**NPM2 (Nucleophosmin/nucleoplasmin 2) in Gallus gallus**

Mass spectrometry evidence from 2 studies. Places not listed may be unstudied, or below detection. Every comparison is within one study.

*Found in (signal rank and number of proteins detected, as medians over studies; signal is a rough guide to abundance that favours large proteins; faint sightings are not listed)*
midbrain; no. 1700 of 5800 (1 study)

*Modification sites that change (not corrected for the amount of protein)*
S11 phosphorylation (A0A3Q2UFZ5): chicken embryos (blastoderm); diapause (cold storage at 16 °C for about a week) vs fresh: 2.3-fold lower (n=3)
S11 phosphorylation (A0A3Q2UFZ5): chicken embryos (blastoderm); 4 h incubation at 37.8 °C vs diapause: 1.9-fold higher (n=3)
S171 phosphorylation (A0A3Q2UFZ5): chicken embryos (blastoderm); diapause (cold storage at 16 °C for about a week) vs fresh: 1.8-fold lower (n=3)